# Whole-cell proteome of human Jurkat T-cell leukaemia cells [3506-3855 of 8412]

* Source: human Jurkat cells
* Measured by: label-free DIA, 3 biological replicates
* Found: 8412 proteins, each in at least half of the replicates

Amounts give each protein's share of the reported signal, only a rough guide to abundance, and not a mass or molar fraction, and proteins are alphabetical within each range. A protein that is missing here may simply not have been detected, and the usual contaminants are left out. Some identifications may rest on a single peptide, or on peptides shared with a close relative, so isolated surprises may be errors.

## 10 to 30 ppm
* AAK1 – AP2-associated protein kinase 1 [Q2M2I8]
* ABCB7 – Iron-sulfur clusters transporter ABCB7, mitochondrial [O75027]
* ABI2 – Abl interactor 2 [Q9NYB9]
* ABT1 – Activator of basal transcription 1 [Q9ULW3]
* ACAP2 – Arf-GAP with coiled-coil, ANK repeat and PH domain-containing protein 2 [Q15057]
* ACOT8 – Acyl-coenzyme A thioesterase 8 [O14734]
* ACTR10 – Actin-related protein 10 [Q9NZ32]
* ACTR6 – Actin-related protein 6 [Q9GZN1]
* ADPGK – ADP-dependent glucokinase [Q9BRR6]
* AGO2 – Protein argonaute-2 [Q9UKV8]
* AKAP8 – A-kinase anchor protein 8 [O43823]
* AKAP9 – A-kinase anchor protein 9 [Q99996]
* ALDH1A2 – Retinal dehydrogenase 2 [O94788]
* ANAPC2 – Anaphase-promoting complex subunit 2 [Q9UJX6]
* AP1G2 – AP-1 complex subunit gamma-like 2 [O75843]
* AP1S1 – AP-1 complex subunit sigma-1A [P61966]
* ARHGAP25 – Rho GTPase-activating protein 25 [P42331]
* ARID2 – AT-rich interactive domain-containing protein 2 [Q68CP9]
* ARL6IP6 – ADP-ribosylation factor-like protein 6-interacting protein 6 [Q8N6S5]
* ASMTL – Probable bifunctional dTTP/UTP pyrophosphatase/methyltransferase protein [O95671]
* ASPSCR1 – Tether containing UBX domain for GLUT4 [Q9BZE9]
* ATAD2B – ATPase family AAA domain-containing protein 2B [Q9ULI0]
* ATG12 – Ubiquitin-like protein ATG12 [O94817]
* ATP6AP1 – V-type proton ATPase subunit S1 [Q15904]
* BICD2 – Protein bicaudal D homolog 2 [Q8TD16]
* BOD1 – Biorientation of chromosomes in cell division protein 1 [Q96IK1]
* BORCS5 – BLOC-1-related complex subunit 5 [Q969J3]
* BRCC3 – Lys-63-specific deubiquitinase BRCC36 [P46736]
* BTAF1 – TATA-binding protein-associated factor 172 [O14981]
* C19orf53 – Leydig cell tumor 10 kDa protein homolog [Q9UNZ5]
* C5orf22 – UPF0489 protein C5orf22 [Q49AR2]
* C8orf82 – UPF0598 protein C8orf82 [Q6P1X6]
* C9orf40 – Uncharacterized protein C9orf40 [Q8IXQ3]
* CA4 – Carbonate dehydratase IV [K7ENI8]
* CAMK2G – Calcium/calmodulin-dependent protein kinase type II subunit gamma [Q13555]
* CASKIN2 – Caskin-2 [Q8WXE0]
* CCDC167 – Coiled-coil domain-containing protein 167 [Q9P0B6]
* CCDC86 – Coiled-coil domain-containing protein 86 [Q9H6F5]
* CCDC88C – Protein Daple [Q9P219]
* CD1E – T-cell surface glycoprotein CD1e, membrane-associated [P15812]
* CD48 – CD48 antigen [P09326]
* CD63 – CD63 antigen [P08962]
* CDK12 – Cyclin-dependent kinase 12 [Q9NYV4]
* CEP55 – Centrosomal protein of 55 kDa [Q53EZ4]
* CFAP298 – Cilia- and flagella-associated protein 298 [P57076]
* CFAP36 – Cilia- and flagella-associated protein 36 [Q96G28]
* CFAP45 – Cilia- and flagella-associated protein 45 [Q9UL16]
* CHCHD1 – Small ribosomal subunit protein mS37 [Q96BP2]
* CHCHD6 – MICOS complex subunit MIC25 [Q9BRQ6]
* CHEK2 – Serine/threonine-protein kinase Chk2 [O96017]
* CHST11 – Carbohydrate sulfotransferase 11 [Q9NPF2]
* CHTF18 – Chromosome transmission fidelity protein 18 homolog [Q8WVB6]
* CHURC1 – Protein Churchill [Q8WUH1]
* CIP2A – Protein CIP2A [Q8TCG1]
* CMTM6 – CKLF-like MARVEL transmembrane domain-containing protein 6 [Q9NX76]
* CNOT6L – CCR4-NOT transcription complex subunit 6-like [Q96LI5]
* COG5 – Conserved oligomeric Golgi complex subunit 5 [Q9UP83]
* COMMD8 – COMM domain-containing protein 8 [Q9NX08]
* COMMD9 – COMM domain-containing protein 9 [Q9P000]
* CORO1B – Coronin-1B [Q9BR76]
* CPD – Carboxypeptidase D [O75976]
* CTSG – Cathepsin G [P08311]
* CUX1 – Homeobox protein cut-like 1 [P39880]
* DAPK3 – Death-associated protein kinase 3 [O43293]
* DCAF1 – DDB1- and CUL4-associated factor 1 [Q9Y4B6]
* DCTN4 – Dynactin subunit 4 [Q9UJW0]
* DCTN6 – Dynactin subunit 6 [O00399]
* DEF6 – Differentially expressed in FDCP 6 homolog [Q9H4E7]
* DENND6A – Protein DENND6A [Q8IWF6]
* DGKZ – Diacylglycerol kinase zeta [Q13574]
* DHRS4 – Dehydrogenase/reductase SDR family member 4 [Q9BTZ2]
* DHX8 – ATP-dependent RNA helicase DHX8 [Q14562]
* DIP2B – Disco-interacting protein 2 homolog B [Q9P265]
* DLG1 – Disks large homolog 1 [Q12959]
* DNAJC10 – DnaJ homolog subfamily C member 10 [Q8IXB1]
* DOCK10 – Dedicator of cytokinesis protein 10 [Q96BY6]
* DOCK4 – Dedicator of cytokinesis protein 4 [Q8N1I0]
* DPH5 – Diphthine methyl ester synthase [Q9H2P9]
* DYNLT1 – Dynein light chain Tctex-type 1 [P63172]
* EAF1 – ELL-associated factor 1 [Q96JC9]
* EHD4 – EH domain-containing protein 4 [Q9H223]
* EI24 – Etoposide-induced protein 2.4 homolog [O14681]
* EIF4EBP2 – Eukaryotic translation initiation factor 4E-binding protein 2 [Q13542]
* ELMOD2 – ELMO domain-containing protein 2 [Q8IZ81]
* ELOA – Elongin-A [Q14241]
* ELP3 – Elongator complex protein 3 [Q9H9T3]
* ELP6 – Elongator complex protein 6 [Q0PNE2]
* EPPK1 – Epiplakin [P58107]
* ERBIN – Erbin [Q96RT1]
* ERG28 – Ergosterol biosynthetic protein 28 homolog [Q9UKR5]
* ERGIC3 – Endoplasmic reticulum-Golgi intermediate compartment protein 3 [Q9Y282]
* EVA1C – Protein eva-1 homolog C [P58658]
* EXOC7 – Exocyst complex component 7 [Q9UPT5]
* EXOSC3 – Exosome complex component RRP40 [Q9NQT5]
* FAM98A – Protein FAM98A [Q8NCA5]
* FAR1 – Fatty acyl-CoA reductase 1 [Q8WVX9]
* FBLIM1 – Filamin-binding LIM protein 1 [Q8WUP2]
* FBN2 – Fibrillin-2 [P35556]
* FBXO39 – F-box only protein 39 [Q8N4B4]
* FGFR1OP2 – FGFR1 oncogene partner 2 [Q9NVK5]
* FIBP – Acidic fibroblast growth factor intracellular-binding protein [O43427]
* FLOT2 – Flotillin-2 [Q14254]
* FNTB – Protein farnesyltransferase subunit beta [P49356]
* FOXJ3 – Forkhead box protein J3 [Q9UPW0]
* FYN – Tyrosine-protein kinase Fyn [P06241]
* GADD45GIP1 – Large ribosomal subunit protein mL64 [Q8TAE8]
* GAK – Cyclin-G-associated kinase [O14976]
* GATA3 – Trans-acting T-cell-specific transcription factor GATA-3 [P23771]
* GATD1 – Glutamine amidotransferase-like class 1 domain-containing protein 1 [Q8NB37]
* GDAP1 – Ganglioside-induced differentiation-associated protein 1 [Q8TB36]
* GIMAP1 – GTPase IMAP family member 1 [Q8WWP7]
* GIMAP4 – GTPase IMAP family member 4 [Q9NUV9]
* GINS1 – DNA replication complex GINS protein PSF1 [Q14691]
* GLTP – Glycolipid transfer protein [Q9NZD2]
* GMFB – Glia maturation factor beta [P60983]
* GNPNAT1 – Glucosamine 6-phosphate N-acetyltransferase [Q96EK6]
* GOLGA2 – Golgin subfamily A member 2 [Q08379]
* GOLGA5 – Golgin subfamily A member 5 [Q8TBA6]
* GOLGB1 – Golgin subfamily B member 1 [Q14789]
* GOLPH3L – Golgi phosphoprotein 3-like [Q9H4A5]
* GOPC – Golgi-associated PDZ and coiled-coil motif-containing protein [Q9HD26]
* GPD1L – Glycerol-3-phosphate dehydrogenase 1-like protein [Q8N335]
* GTF3C6 – General transcription factor 3C polypeptide 6 [Q969F1]
* HAUS1 – HAUS augmin-like complex subunit 1 [Q96CS2]
* HAUS5 – HAUS augmin-like complex subunit 5 [O94927]
* HAUS7 – HAUS augmin-like complex subunit 7 [Q99871]
* HECTD1 – E3 ubiquitin-protein ligase HECTD1 [Q9ULT8]
* HIF1AN – Hypoxia-inducible factor 1-alpha inhibitor [Q9NWT6]
* HOOK3 – Protein Hook homolog 3 [Q86VS8]
* HSD17B12 – Very-long-chain 3-oxoacyl-CoA reductase [Q53GQ0]
* HSPA12A – Heat shock 70 kDa protein 12A [O43301]
* HTT – Huntingtin [P42858]
* IFI35 – Interferon-induced 35 kDa protein [P80217]
* IFIT3 – Interferon-induced protein with tetratricopeptide repeats 3 [O14879]
* IGFBP2 – Insulin-like growth factor-binding protein 2 [P18065]
* IGSF8 – Immunoglobulin superfamily member 8 [Q969P0]
* ING5 – Inhibitor of growth protein 5 [Q8WYH8]
* INPP4A – Inositol polyphosphate-4-phosphatase type I A [Q96PE3]
* INTS10 – Integrator complex subunit 10 [Q9NVR2]
* INTS14 – Integrator complex subunit 14 [Q96SY0]
* IRAG2 – Inositol 1,4,5-triphosphate receptor associated 2 [Q12912]
* IRF3 – Interferon regulatory factor 3 [Q14653]
* ITCH – E3 ubiquitin-protein ligase Itchy homolog [Q96J02]
* ITPK1 – Inositol-tetrakisphosphate 1-kinase [Q13572]
* ITPR2 – Inositol 1,4,5-trisphosphate-gated calcium channel ITPR2 [Q14571]
* ITSN1 – Intersectin-1 [Q15811]
* JUND – Transcription factor JunD [P17535]
* KDM3A – Lysine-specific demethylase 3A [Q9Y4C1]
* KIF13B – Kinesin-like protein KIF13B [Q9NQT8]
* KIF3A – Kinesin-like protein KIF3A [Q9Y496]
* KLC3 – Kinesin light chain 3 [Q6P597]
* KLC4 – Kinesin light chain 4 [Q9NSK0]
* KLHDC4 – Kelch domain-containing protein 4 [Q8TBB5]
* LACTB2 – Endoribonuclease LACTB2 [Q53H82]
* LGALS8 – Galectin-8 [O00214]
* LMAN2L – VIP36-like protein [Q9H0V9]
* LMO7 – LIM domain only protein 7 [Q8WWI1]
* LPCAT1 – Lysophosphatidylcholine acyltransferase 1 [Q8NF37]
* LRP8 – Low-density lipoprotein receptor-related protein 8 [A0A590UJ57]
* LUZP1 – Leucine zipper protein 1 [Q86V48]
* MAFG – Transcription factor MafG [O15525]
* MAGI1 – Membrane-associated guanylate kinase, WW and PDZ domain-containing protein 1 [Q96QZ7]
* MAP2K3 – Dual specificity mitogen-activated protein kinase kinase 3 [P46734]
* MAP2K7 – Dual specificity mitogen-activated protein kinase kinase 7 [O14733]
* MBD2 – Methyl-CpG-binding domain protein 2 [Q9UBB5]
* MCCC1 – Methylcrotonoyl-CoA carboxylase subunit alpha, mitochondrial [Q96RQ3]
* MCCC2 – Methylcrotonoyl-CoA carboxylase beta chain, mitochondrial [Q9HCC0]
* MED1 – Mediator of RNA polymerase II transcription subunit 1 [Q15648]
* MED18 – Mediator of RNA polymerase II transcription subunit 18 [Q9BUE0]
* MED25 – Mediator of RNA polymerase II transcription subunit 25 [Q71SY5]
* MED4 – Mediator of RNA polymerase II transcription subunit 4 [Q9NPJ6]
* MEMO1 – Protein MEMO1 [Q9Y316]
* MEN1 – Menin [O00255]
* MFGE8 – Lactadherin [Q08431]
* MIA3 – Transport and Golgi organization protein 1 homolog [Q5JRA6]
* MIDEAS – Mitotic deacetylase-associated SANT domain protein [A0A1C7CYX1]
* MINPP1 – Multiple inositol polyphosphate phosphatase 1 [Q9UNW1]
* MND1 – Meiotic nuclear division protein 1 homolog [Q9BWT6]
* MPC1 – Mitochondrial pyruvate carrier 1 [Q9Y5U8]
* MROH1 – Maestro heat-like repeat-containing protein family member 1 [Q8NDA8]
* MRPL16 – Large ribosomal subunit protein uL16m [Q9NX20]
* MRPL2 – Large ribosomal subunit protein uL2m [Q5T653]
* MRPL23 – Large ribosomal subunit protein uL23m [Q16540]
* MRPL32 – Large ribosomal subunit protein bL32m [Q9BYC8]
* MRPL34 – Large ribosomal subunit protein bL34m [Q9BQ48]
* MRPL54 – Large ribosomal subunit protein mL54 [Q6P161]
* MRPS12 – Small ribosomal subunit protein uS12m [O15235]
* MSTO1 – Protein misato homolog 1 [Q9BUK6]
* MT-CO1 – Cytochrome c oxidase subunit 1 [P00395]
* MTMR6 – Phosphatidylinositol-3,5-bisphosphate 3-phosphatase MTMR6 [Q9Y217]
* MVK – Mevalonate kinase [Q03426]
* MVP – Major vault protein [Q14764]
* MZB1 – Marginal zone B- and B1-cell-specific protein [Q8WU39]
* NAA20 – N-alpha-acetyltransferase 20 [P61599]
* NAF1 – H/ACA ribonucleoprotein complex non-core subunit NAF1 [Q96HR8]
* NCKAP1L – Nck-associated protein 1-like [P55160]
* NDE1 – Nuclear distribution protein nudE homolog 1 [Q9NXR1]
* NDUFA5 – NADH dehydrogenase [ubiquinone] 1 alpha subcomplex subunit 5 [Q16718]
* NDUFA6 – NADH dehydrogenase [ubiquinone] 1 alpha subcomplex subunit 6 [P56556]
* NFKBIB – NF-kappa-B inhibitor beta [Q15653]
* NOL8 – Nucleolar protein 8 [Q76FK4]
* NOPCHAP1 – NOP protein chaperone 1 [Q8N5I9]
* NRBP1 – Nuclear receptor-binding protein [Q9UHY1]
* NSL1 – Kinetochore-associated protein NSL1 homolog [Q96IY1]
* NSMCE4A – Non-structural maintenance of chromosomes element 4 homolog A [Q9NXX6]
* NT5C – 5'(3')-deoxyribonucleotidase, cytosolic type [Q8TCD5]
* NUDT4 – Diphosphoinositol polyphosphate phosphohydrolase 2 [Q9NZJ9]
* NUDT8 – Mitochondrial coenzyme A diphosphatase NUDT8 [Q8WV74]
* NXT1 – NTF2-related export protein 1 [Q9UKK6]
* ORC2 – Origin recognition complex subunit 2 [Q13416]
* PARD6B – Partitioning defective 6 homolog beta [Q9BYG5]
* PARG – Poly(ADP-ribose) glycohydrolase [Q86W56]
* PARP16 – Protein mono-ADP-ribosyltransferase PARP16 [Q8N5Y8]
* PCNT – Pericentrin [O95613]
* PDCD2L – Programmed cell death protein 2-like [Q9BRP1]
* PDCL – Phosducin-like protein [Q13371]
* PDPR – Pyruvate dehydrogenase phosphatase regulatory subunit, mitochondrial [Q8NCN5]
* PDXDC1 – Pyridoxal-dependent decarboxylase domain-containing protein 1 [Q6P996]
* PEX14 – Peroxisomal membrane protein PEX14 [O75381]
* PEX19 – Peroxisomal biogenesis factor 19 [P40855]
* PEX5 – Peroxisomal targeting signal 1 receptor [P50542]
* PHC2 – Polyhomeotic-like protein 2 [Q8IXK0]
* PIGT – GPI-anchor transamidase component PIGT [Q969N2]
* PIK3R1 – Phosphatidylinositol 3-kinase regulatory subunit alpha [P27986]
* PIK3R4 – Phosphoinositide 3-kinase regulatory subunit 4 [Q99570]
* PLP2 – Proteolipid protein 2 [Q04941]
* PMF1 – Polyamine-modulated factor 1 [Q6P1K2]
* POM121C – Nuclear envelope pore membrane protein POM 121C [A8CG34]
* PPIP5K2 – Inositol hexakisphosphate and diphosphoinositol-pentakisphosphate kinase 2 [O43314]
* PPP3CA – Protein phosphatase 3 catalytic subunit alpha [Q08209]
* PPP4R1 – Serine/threonine-protein phosphatase 4 regulatory subunit 1 [Q8TF05]
* PPP4R3A – Serine/threonine-protein phosphatase 4 regulatory subunit 3A [Q6IN85]
* PRCC – Proline-rich protein PRCC [Q92733]
* PRPSAP1 – Phosphoribosyl pyrophosphate synthase-associated protein 1 [Q14558]
* PRRC2A – Protein PRRC2A [P48634]
* PTER – N-acetyltaurine hydrolase [Q96BW5]
* PTMS – Parathymosin [P20962]
* PTP4A2 – Protein tyrosine phosphatase type IVA 2 [Q12974]
* PTPRE – Receptor-type tyrosine-protein phosphatase epsilon [P23469]
* PTRH1 – Peptidyl-tRNA hydrolase [Q86Y79]
* PURB – Transcriptional regulator protein Pur-beta [Q96QR8]
* QSOX2 – Sulfhydryl oxidase 2 [Q6ZRP7]
* RAB3GAP1 – Rab3 GTPase-activating protein catalytic subunit [Q15042]
* RAB3GAP2 – Rab3 GTPase-activating protein non-catalytic subunit [Q9H2M9]
* RAB5B – Ras-related protein Rab-5B [P61020]
* RABGAP1 – Rab GTPase-activating protein 1 [Q9Y3P9]
* RAD54L2 – Helicase ARIP4 [Q9Y4B4]
* RALBP1 – RalA-binding protein 1 [Q15311]
* RANGRF – Ran guanine nucleotide release factor [Q9HD47]
* RBM27 – RNA-binding protein 27 [Q9P2N5]
* RNASEH1 – Ribonuclease H1 [O60930]
* RNF113A – E3 ubiquitin-protein ligase RNF113A [O15541]
* RNF2 – E3 ubiquitin-protein ligase RING2 [Q99496]
* RNF214 – RING finger protein 214 [Q8ND24]
* RNGTT – mRNA-capping enzyme [O60942]
* RPL37 – Large ribosomal subunit protein eL37 [P61927]
* RPS6KB1 – Ribosomal protein S6 kinase beta-1 [P23443]
* RRP8 – Ribosomal RNA-processing protein 8 [O43159]
* RUFY3 – Protein RUFY3 [Q7L099]
* S100A11 – Protein S100-A11 [P31949]
* SASH3 – SAM and SH3 domain-containing protein 3 [O75995]
* SBDS – Ribosome maturation protein SBDS [Q9Y3A5]
* SCFD1 – Sec1 family domain-containing protein 1 [Q8WVM8]
* SCLY – Selenocysteine lyase [A0A0A0MQU4]
* SCML2 – Sex comb on midleg-like protein 2 [Q9UQR0]
* SCYL1 – N-terminal kinase-like protein [Q96KG9]
* SEC62 – Translocation protein SEC62 [Q99442]
* SEL1L – Protein sel-1 homolog 1 [Q9UBV2]
* SEMA4A – Semaphorin-4A [Q9H3S1]
* SESN2 – Sestrin-2 [P58004]
* SETD7 – Histone-lysine N-methyltransferase SETD7 [Q8WTS6]
* SFSWAP – Splicing factor, suppressor of white-apricot homolog [Q12872]
* SIGMAR1 – Sigma non-opioid intracellular receptor 1 [Q99720]
* SIRT2 – NAD-dependent protein deacetylase sirtuin-2 [Q8IXJ6]
* SLC33A1 – Acetyl-coenzyme A transporter 1 [O00400]
* SLC38A2 – Sodium-coupled neutral amino acid symporter 2 [Q96QD8]
* SLC4A1AP – Kanadaptin [Q9BWU0]
* SMAD2 – Mothers against decapentaplegic homolog 2 [Q15796]
* SNAPIN – SNARE-associated protein Snapin [O95295]
* SNX15 – Sorting nexin-15 [Q9NRS6]
* SPRYD4 – SPRY domain-containing protein 4 [Q8WW59]
* SQLE – Squalene monooxygenase [Q14534]
* SRA1 – Steroid receptor RNA activator 1 [Q9HD15]
* SRFBP1 – Serum response factor-binding protein 1 [Q8NEF9]
* SRGAP2 – SLIT-ROBO Rho GTPase-activating protein 2 [O75044]
* SRPRA – Signal recognition particle receptor subunit alpha [P08240]
* STX12 – Syntaxin-12 [Q86Y82]
* STX5 – Syntaxin-5 [Q13190]
* STXBP3 – Syntaxin-binding protein 3 [O00186]
* SUPT7L – STAGA complex 65 subunit gamma [O94864]
* SURF1 – Surfeit locus protein 1 [Q15526]
* SVIP – Small VCP/p97-interacting protein [Q8NHG7]
* SYNE1 – Nesprin-1 [Q8NF91]
* SYNE3 – Nesprin-3 [Q6ZMZ3]
* SZRD1 – SUZ RNA-binding domain-containing [Q7Z422]
* TACO1 – Translational activator of cytochrome c oxidase 1 [Q9BSH4]
* TAF6 – Transcription initiation factor TFIID subunit 6 [P49848]
* TAOK2 – Serine/threonine-protein kinase TAO2 [Q9UL54]
* TAOK3 – Serine/threonine-protein kinase TAO3 [Q9H2K8]
* TATDN1 – Deoxyribonuclease TATDN1 [Q6P1N9]
* TATDN3 – Deoxyribonuclease TATDN3 [Q17R31]
* TBC1D13 – TBC1 domain family member 13 [Q9NVG8]
* TBK1 – Serine/threonine-protein kinase TBK1 [Q9UHD2]
* TEX30 – Testis-expressed protein 30 [Q5JUR7]
* TFB2M – Dimethyladenosine transferase 2, mitochondrial [Q9H5Q4]
* THAP11 – THAP domain-containing protein 11 [Q96EK4]
* TLE5 – TLE family member 5 [Q08117]
* TLK2 – Serine/threonine-protein kinase tousled-like 2 [Q86UE8]
* TMED1 – Transmembrane emp24 domain-containing protein 1 [Q13445]
* TMEM115 – Transmembrane protein 115 [Q12893]
* TMEM70 – Transmembrane protein 70, mitochondrial [Q9BUB7]
* TOP3A – DNA topoisomerase 3-alpha [Q13472]
* TOR1AIP2 – Torsin-1A-interacting protein 2 [Q8NFQ8]
* TP53I11 – Tumor protein p53-inducible protein 11 [O14683]
* TPRKB – EKC/KEOPS complex subunit TPRKB [Q9Y3C4]
* TRAM1 – Translocating chain-associated membrane protein 1 [Q15629]
* TRBC2/TRB – T cell receptor beta constant 2 [A0A5B9]
* TRIM65 – E3 ubiquitin-protein ligase TRIM65 [Q6PJ69]
* TTC27 – Tetratricopeptide repeat protein 27 [Q6P3X3]
* TTI1 – TELO2-interacting protein 1 homolog [O43156]
* TUT1 – Speckle targeted PIP5K1A-regulated poly(A) polymerase [Q9H6E5]
* TXNDC11 – Thioredoxin domain-containing protein 11 [Q6PKC3]
* TXNDC9 – Thioredoxin domain-containing protein 9 [O14530]
* UBE2B – Ubiquitin-conjugating enzyme E2 B [P63146]
* UBE2R2 – Ubiquitin-conjugating enzyme E2 R2 [Q712K3]
* UBE2Z – Ubiquitin-conjugating enzyme E2 Z [Q9H832]
* UNC119 – Protein unc-119 homolog A [Q13432]
* USP13 – Ubiquitin carboxyl-terminal hydrolase 13 [Q92995]
* USP15 – Ubiquitin carboxyl-terminal hydrolase 15 [Q9Y4E8]
* USP36 – Ubiquitin carboxyl-terminal hydrolase 36 [Q9P275]
* USP8 – Ubiquitin carboxyl-terminal hydrolase 8 [P40818]
* USP9Y – Ubiquitin carboxyl-terminal hydrolase 9Y [O00507]
* UTP25 – U3 small nucleolar RNA-associated protein 25 homolog [Q68CQ4]
* VAC14 – Protein VAC14 homolog [Q08AM6]
* VIRMA – Protein virilizer homolog [Q69YN4]
* VLDLR – Very low-density lipoprotein receptor [P98155]
* VMA12 – Vacuolar ATPase assembly protein VMA12 [Q8N511]
* VMP1 – Vacuole membrane protein 1 [Q96GC9]
* VRK3 – Serine/threonine-protein kinase VRK3 [Q8IV63]
* WASHC2A – WASH complex subunit 2A [Q641Q2]
* WBP4 – WW domain-binding protein 4 [O75554]
* WDR44 – WD repeat-containing protein 44 [Q5JSH3]
* WRAP53 – Telomerase Cajal body protein 1 [Q9BUR4]
* YEATS4 – YEATS domain-containing protein 4 [O95619]
* YIPF4 – Protein YIPF4 [Q9BSR8]
* ZBED4 – Zinc finger BED domain-containing protein 4 [O75132]
* ZC3H7A – Zinc finger CCCH domain-containing protein 7A [Q8IWR0]
* ZCCHC3 – Zinc finger CCHC domain-containing protein 3 [Q9NUD5]
* ZNF830 – Zinc finger protein 830 [Q96NB3]
* ZNHIT2 – Zinc finger HIT domain-containing protein 2 [Q9UHR6]